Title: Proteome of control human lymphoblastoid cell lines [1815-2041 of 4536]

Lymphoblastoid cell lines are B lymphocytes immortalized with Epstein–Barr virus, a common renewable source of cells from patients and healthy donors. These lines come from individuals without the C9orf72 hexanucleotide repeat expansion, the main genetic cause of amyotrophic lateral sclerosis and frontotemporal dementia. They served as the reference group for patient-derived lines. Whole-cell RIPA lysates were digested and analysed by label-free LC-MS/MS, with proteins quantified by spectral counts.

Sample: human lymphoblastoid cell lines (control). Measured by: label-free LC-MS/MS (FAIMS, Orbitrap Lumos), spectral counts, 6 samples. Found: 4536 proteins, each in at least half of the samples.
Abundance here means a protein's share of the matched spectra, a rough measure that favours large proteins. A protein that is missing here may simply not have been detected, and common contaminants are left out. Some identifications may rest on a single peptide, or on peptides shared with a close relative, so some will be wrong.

1815. CTSD – Cathepsin D  160 ppm
1816. SNAP29 – Synaptosomal-associated protein 29  160 ppm
1817. HNRNPH2 – Heterogeneous nuclear ribonucleoprotein H2  160 ppm
1818. ARMC6 – Armadillo repeat-containing protein 6  160 ppm
1819. CLTA – Clathrin light chain A  160 ppm
1820. AGO2 – Protein argonaute-2  160 ppm, detected in 5 of 6
1821. PPP2R5D – Serine/threonine-protein phosphatase 2A 56 kDa regulatory subunit delta isoform  160 ppm
1822. FBXO22 – F-box only protein 22  160 ppm
1823. RPL32 – Large ribosomal subunit protein eL32  160 ppm
1824. MRPL13 – Large ribosomal subunit protein uL13m  160 ppm
1825. EIF2B5 – Translation initiation factor eIF2B subunit epsilon  160 ppm
1826. RSU1 – Ras suppressor protein 1  160 ppm
1827. PPP4R1 – Serine/threonine-protein phosphatase 4 regulatory subunit 1  160 ppm
1828. SCRIB – Protein scribble homolog  160 ppm
1829. RTF2 – Replication termination factor 2  160 ppm
1830. PSMB7 – Proteasome subunit beta type-7  160 ppm
1831. UHRF1 – E3 ubiquitin-protein ligase UHRF1  160 ppm
1832. RPL27 – Large ribosomal subunit protein eL27  160 ppm
1833. CCNK – Cyclin-K  160 ppm
1834. SPC24 – Kinetochore protein Spc24  160 ppm
1835. ELOC – Elongin-C  160 ppm
1836. CYTH1 – Cytohesin-1  160 ppm
1837. EIF4E – Eukaryotic translation initiation factor 4E  160 ppm
1838. SARS2 – Serine--tRNA ligase, mitochondrial  160 ppm
1839. JPT2 – Jupiter microtubule associated homolog 2  160 ppm
1840. SEC11C – Signal peptidase complex catalytic subunit SEC11C  160 ppm
1841. MTX1 – Metaxin-1  160 ppm
1842. ATP6V1E1 – V-type proton ATPase subunit E 1  160 ppm
1843. TMED10 – Transmembrane emp24 domain-containing protein 10  160 ppm
1844. CCDC12 – Coiled-coil domain-containing protein 12  160 ppm
1845. ZC3H18 – Zinc finger CCCH domain-containing protein 18  160 ppm
1846. EIF2D – Eukaryotic translation initiation factor 2D  160 ppm
1847. NCF2 – Neutrophil cytosol factor 2  160 ppm
1848. METTL3 – N(6)-adenosine-methyltransferase catalytic subunit METTL3  160 ppm
1849. ARL3 – ADP-ribosylation factor-like protein 3  160 ppm
1850. POLA2 – DNA polymerase alpha subunit B  160 ppm
1851. DIMT1 – Dimethyladenosine transferase  160 ppm
1852. YTHDF3 – YTH domain-containing family protein 3  160 ppm
1853. EML2 – Echinoderm microtubule-associated protein-like 2  160 ppm
1854. DBN1 – Drebrin  160 ppm
1855. RPAP3 – RNA polymerase II-associated protein 3  160 ppm
1856. GNB2 – Guanine nucleotide-binding protein G(I)/G(S)/G(T) subunit beta-2  160 ppm
1857. GAPVD1 – GTPase-activating protein and VPS9 domain-containing protein 1  160 ppm
1858. ENSA – Alpha-endosulfine  160 ppm
1859. ABCB7 – Iron-sulfur clusters transporter ABCB7, mitochondrial  160 ppm
1860. CLPTM1 – Putative lipid scramblase CLPTM1  160 ppm
1861. RAB18 – Ras-related protein Rab-18  160 ppm
1862. SCYL2 – SCY1-like protein 2  160 ppm
1863. USP48 – Ubiquitin carboxyl-terminal hydrolase 48  160 ppm
1864. ANAPC1 – Anaphase-promoting complex subunit 1  160 ppm
1865. MRPL3 – Large ribosomal subunit protein uL3m  160 ppm
1866. ABHD12 – Lysophosphatidylserine lipase ABHD12  160 ppm
1867. RPS20 – Small ribosomal subunit protein uS10  160 ppm
1868. GLRX – Glutaredoxin-1  160 ppm
1869. STX18 – Syntaxin-18  160 ppm
1870. ADRM1 – Proteasomal ubiquitin receptor ADRM1  160 ppm
1871. LAMP2 – Lysosome-associated membrane glycoprotein 2  160 ppm
1872. CWF19L1 – CWF19-like protein 1  160 ppm
1873. TIMM50 – Mitochondrial import inner membrane translocase subunit TIM50  160 ppm
1874. HLA-E – HLA class I histocompatibility antigen, alpha chain E  160 ppm
1875. DNAJA3 – DnaJ homolog subfamily A member 3, mitochondrial  160 ppm
1876. TFEB – Transcription factor EB  160 ppm
1877. ACOX1 – Peroxisomal acyl-coenzyme A oxidase 1  160 ppm
1878. PRIM1 – DNA primase small subunit  160 ppm
1879. MRPS2 – Small ribosomal subunit protein uS2m  160 ppm
1880. RPS25 – Small ribosomal subunit protein eS25  160 ppm
1881. ABCD3 – ATP-binding cassette sub-family D member 3  160 ppm
1882. NFS1 – Cysteine desulfurase  160 ppm
1883. CDC23 – Cell division cycle protein 23 homolog  160 ppm
1884. UQCRB – Cytochrome b-c1 complex subunit 7  160 ppm
1885. COPS5 – COP9 signalosome complex subunit 5  160 ppm
1886. INTS1 – Integrator complex subunit 1  160 ppm
1887. GRB2 – Growth factor receptor-bound protein 2  160 ppm
1888. GBP2 – Guanylate-binding protein 2  160 ppm, detected in 5 of 6
1889. DTX3L – E3 ubiquitin-protein ligase DTX3L  160 ppm
1890. IDI1 – Isopentenyl-diphosphate Delta-isomerase 1  150 ppm
1891. AHCYL1 – S-adenosylhomocysteine hydrolase-like protein 1  150 ppm
1892. RPS28 – Small ribosomal subunit protein eS28  150 ppm
1893. ARF6 – ADP-ribosylation factor 6  150 ppm
1894. SSR4 – Translocon-associated protein subunit delta  150 ppm
1895. TJP2 – Tight junction protein 2  150 ppm
1896. NMD3 – 60S ribosomal export protein NMD3  150 ppm
1897. VPS29 – Vacuolar protein sorting-associated protein 29  150 ppm
1898. BCCIP – BRCA2 and CDKN1A-interacting protein  150 ppm
1899. PARP10 – Protein mono-ADP-ribosyltransferase PARP10  150 ppm
1900. MYCBP – c-Myc-binding protein  150 ppm
1901. PGAM5 – Serine/threonine-protein phosphatase PGAM5, mitochondrial  150 ppm
1902. PPP1R2 – Protein phosphatase inhibitor 2  150 ppm
1903. TRMT1 – tRNA (guanine(26)-N(2))-dimethyltransferase  150 ppm
1904. ZC3H11A – Zinc finger CCCH domain-containing protein 11A  150 ppm
1905. MRPL47 – Large ribosomal subunit protein uL29m  150 ppm
1906. SLIRP – SRA stem-loop-interacting RNA-binding protein, mitochondrial  150 ppm
1907. SNRPD3 – Small nuclear ribonucleoprotein Sm D3  150 ppm
1908. SLK – STE20-like serine/threonine-protein kinase  150 ppm
1909. GORASP2 – Golgi reassembly-stacking protein 2  150 ppm
1910. HINT1 – Adenosine 5'-monophosphoramidase HINT1  150 ppm
1911. FTO – Alpha-ketoglutarate-dependent dioxygenase FTO  150 ppm, detected in 5 of 6
1912. GMPPB – Mannose-1-phosphate guanylyltransferase catalytic subunit beta  150 ppm
1913. PNPO – Pyridoxine-5'-phosphate oxidase  150 ppm
1914. MTX2 – Metaxin-2  150 ppm
1915. NOB1 – RNA-binding protein NOB1  150 ppm
1916. METAP1 – Methionine aminopeptidase 1  150 ppm
1917. CORO1B – Coronin-1B  150 ppm
1918. MPG – DNA-3-methyladenine glycosylase  150 ppm
1919. NOC3L – Nucleolar complex protein 3 homolog  150 ppm
1920. ACSL3 – Fatty acid CoA ligase Acsl3  150 ppm
1921. H1-10 – Histone H1.10  150 ppm
1922. FKBP8 – Peptidyl-prolyl cis-trans isomerase FKBP8  150 ppm
1923. NACA – Nascent polypeptide-associated complex subunit alpha, muscle-specific form  150 ppm
1924. ASCC2 – Activating signal cointegrator 1 complex subunit 2  150 ppm
1925. NADSYN1 – Glutamine-dependent NAD(+) synthetase  150 ppm
1926. POLR2E – DNA-directed RNA polymerases I, II, and III subunit RPABC1  150 ppm
1927. DHX29 – ATP-dependent RNA helicase DHX29  150 ppm
1928. OSBPL9 – Oxysterol-binding protein-related protein 9  150 ppm
1929. NDUFA13 – NADH dehydrogenase [ubiquinone] 1 alpha subcomplex subunit 13  150 ppm
1930. SF3B5 – Splicing factor 3B subunit 5  150 ppm
1931. CYB5B – Cytochrome b5 type B  150 ppm
1932. PDCD5 – Programmed cell death protein 5  150 ppm
1933. CTSZ – Cathepsin Z  150 ppm
1934. NUP43 – Nucleoporin Nup43  150 ppm
1935. THYN1 – Thymocyte nuclear protein 1  150 ppm
1936. RALA – Ras-related protein Ral-A  150 ppm
1937. PAFAH1B3 – Platelet-activating factor acetylhydrolase IB subunit alpha1  150 ppm
1938. FRG1 – Protein FRG1  150 ppm
1939. MRPL12 – Large ribosomal subunit protein bL12m  150 ppm
1940. UBE2J1 – Ubiquitin-conjugating enzyme E2 J1  150 ppm
1941. UBA52 – Ubiquitin-ribosomal protein eL40 fusion protein  150 ppm, detected in 5 of 6
1942. YME1L1 – ATP-dependent zinc metalloprotease YME1L1  150 ppm
1943. GYS1 – Glycogen [starch] synthase, muscle  150 ppm
1944. AK4 – Adenylate kinase 4, mitochondrial  150 ppm
1945. SNX3 – Sorting nexin-3  150 ppm
1946. ZFR – Zinc finger RNA-binding protein  150 ppm
1947. ADAM10 – Disintegrin and metalloproteinase domain-containing protein 10  150 ppm
1948. CCDC51 – Mitochondrial potassium channel  150 ppm, detected in 5 of 6
1949. MRPL11 – Large ribosomal subunit protein uL11m  150 ppm
1950. PIK3R4 – Phosphoinositide 3-kinase regulatory subunit 4  150 ppm
1951. PSMD14 – 26S proteasome non-ATPase regulatory subunit 14  150 ppm
1952. PPP1R9B – Neurabin-2  150 ppm
1953. MRPS28 – Small ribosomal subunit protein bS1m  150 ppm
1954. RNASEH2B – Ribonuclease H2 subunit B  150 ppm
1955. INTS13 – Integrator complex subunit 13  150 ppm
1956. NUTF2 – Nuclear transport factor 2  150 ppm
1957. AP3S1 – AP-3 complex subunit sigma-1  150 ppm
1958. IK – Protein Red  150 ppm
1959. SLC29A1 – Equilibrative nucleoside transporter 1  150 ppm
1960. TXNDC17 – Thioredoxin domain-containing protein 17  150 ppm
1961. PNO1 – RNA-binding protein PNO1  150 ppm
1962. F11R – Junctional adhesion molecule A  150 ppm
1963. CD82 – CD82 antigen  150 ppm
1964. ILKAP – Integrin-linked kinase-associated serine/threonine phosphatase 2C  150 ppm
1965. EIF2B3 – Translation initiation factor eIF2B subunit gamma  150 ppm
1966. PLEKHO2 – Pleckstrin homology domain-containing family O member 2  150 ppm
1967. ATP5PF – ATP synthase peripheral stalk subunit F6, mitochondrial  150 ppm
1968. PYM1 – Partner of Y14 and mago  140 ppm
1969. NDUFV2 – NADH dehydrogenase [ubiquinone] flavoprotein 2, mitochondrial  140 ppm
1970. TRADD – Tumor necrosis factor receptor type 1-associated DEATH domain protein  140 ppm
1971. PPWD1 – Peptidylprolyl isomerase domain and WD repeat-containing protein 1  140 ppm
1972. TAPBP – Tapasin  140 ppm
1973. PTPN2 – Tyrosine-protein phosphatase non-receptor type 2  140 ppm
1974. THOC1 – THO complex subunit 1  140 ppm
1975. PPP1R10 – Serine/threonine-protein phosphatase 1 regulatory subunit 10  140 ppm
1976. MRPL46 – Large ribosomal subunit protein mL46  140 ppm
1977. RPS27L – Ribosomal protein eS27-like  140 ppm, detected in 5 of 6
1978. VIRMA – Protein virilizer homolog  140 ppm
1979. PRPS1 – Ribose-phosphate pyrophosphokinase 1  140 ppm
1980. SHMT1 – Serine hydroxymethyltransferase, cytosolic  140 ppm
1981. SOD1 – Superoxide dismutase [Cu-Zn]  140 ppm
1982. MCMBP – Mini-chromosome maintenance complex-binding protein  140 ppm
1983. UTP14A – U3 small nucleolar RNA-associated protein 14 homolog A  140 ppm
1984. BTF3L4 – Transcription factor BTF3 homolog 4  140 ppm
1985. RNF214 – RING finger protein 214  140 ppm
1986. GSK3B – Glycogen synthase kinase-3 beta  140 ppm
1987. CLTB – Clathrin light chain B  140 ppm
1988. MRPS35 – Small ribosomal subunit protein mS35  140 ppm
1989. LPCAT1 – Lysophosphatidylcholine acyltransferase 1  140 ppm
1990. NIF3L1 – NIF3-like protein 1  140 ppm
1991. NT5C – 5'(3')-deoxyribonucleotidase, cytosolic type  140 ppm
1992. RPL31 – Large ribosomal subunit protein eL31  140 ppm
1993. TERF2 – Telomeric repeat-binding factor 2  140 ppm
1994. PTPN23 – Tyrosine-protein phosphatase non-receptor type 23  140 ppm
1995. PPIH – Peptidyl-prolyl cis-trans isomerase H  140 ppm
1996. MVK – Mevalonate kinase  140 ppm
1997. CLIC6 – Chloride intracellular channel protein 6  140 ppm, detected in 4 of 6
1998. GRIPAP1 – GRIP1-associated protein 1  140 ppm
1999. ARPC3 – Actin-related protein 2/3 complex subunit 3  140 ppm
2000. EYA3 – Protein phosphatase EYA3  140 ppm
2001. LCK – Tyrosine-protein kinase Lck  140 ppm
2002. PSMD10 – 26S proteasome non-ATPase regulatory subunit 10  140 ppm
2003. EEF1E1 – Eukaryotic translation elongation factor 1 epsilon-1  140 ppm
2004. TSNAX – Translin-associated protein X  140 ppm
2005. APOBEC3C – DNA dC->dU-editing enzyme APOBEC-3C  140 ppm
2006. IPO8 – Importin-8  140 ppm
2007. NDUFA8 – NADH dehydrogenase [ubiquinone] 1 alpha subcomplex subunit 8  140 ppm
2008. NAPRT – Nicotinate phosphoribosyltransferase  140 ppm
2009. MRPL1 – Large ribosomal subunit protein uL1m  140 ppm
2010. SNX17 – Sorting nexin-17  140 ppm
2011. FKBP2 – Peptidyl-prolyl cis-trans isomerase FKBP2  140 ppm
2012. DPP9 – Dipeptidyl peptidase 9  140 ppm
2013. ZCCHC8 – Zinc finger CCHC domain-containing protein 8  140 ppm
2014. ILVBL – 2-hydroxyacyl-CoA lyase 2  140 ppm
2015. IREB2 – Iron-responsive element-binding protein 2  140 ppm
2016. ETHE1 – Persulfide dioxygenase ETHE1, mitochondrial  140 ppm
2017. NUBP2 – Cytosolic Fe-S cluster assembly factor NUBP2  140 ppm
2018. SAMM50 – Sorting and assembly machinery component 50 homolog  140 ppm
2019. SOD2 – Superoxide dismutase [Mn], mitochondrial  140 ppm
2020. VWA8 – von Willebrand factor A domain-containing protein 8  140 ppm
2021. THOC3 – THO complex subunit 3  140 ppm
2022. CTR9 – RNA polymerase-associated protein CTR9 homolog  140 ppm
2023. PDCD11 – Protein RRP5 homolog  140 ppm, detected in 5 of 6
2024. KDM3B – Lysine-specific demethylase 3B  140 ppm
2025. XRCC4 – DNA repair protein XRCC4  140 ppm
2026. SCYL1 – N-terminal kinase-like protein  140 ppm
2027. FRYL – Protein furry homolog-like  140 ppm
2028. TRMT112 – Multifunctional methyltransferase subunit TRM112-like protein  140 ppm
2029. ACAP2 – Arf-GAP with coiled-coil, ANK repeat and PH domain-containing protein 2  140 ppm
2030. BIN2 – Bridging integrator 2  140 ppm
2031. MAX – Protein max  140 ppm
2032. HMOX1 – Heme oxygenase 1  140 ppm
2033. SNRPB/SNRPN – Small nuclear ribonucleoprotein-associated proteins B and B'  140 ppm
2034. HNF1B – Hepatocyte nuclear factor 1-beta  140 ppm, detected in 5 of 6
2035. VAMP8 – Vesicle-associated membrane protein 8  140 ppm
2036. TSG101 – Tumor susceptibility gene 101 protein  140 ppm
2037. MRPL15 – Large ribosomal subunit protein uL15m  140 ppm
2038. MTA1 – Metastasis-associated protein MTA1  140 ppm
2039. HS2ST1 – Heparan sulfate 2-O-sulfotransferase 1  140 ppm
2040. GGA2 – ADP-ribosylation factor-binding protein GGA2  140 ppm
2041. RAB10 – Ras-related protein Rab-10  140 ppm